Coatomer subunit beta (NCU04404) in Neurospora crassa [Q7RZ70]

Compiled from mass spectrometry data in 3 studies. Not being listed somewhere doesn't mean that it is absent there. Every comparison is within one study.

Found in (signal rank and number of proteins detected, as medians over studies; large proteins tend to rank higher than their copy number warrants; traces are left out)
mycelium  #130 of 3600 (1 study)
conidia  #200 of 3600 (1 study)
cultured cells  #390 of 3200 (2 studies, 250 to 540)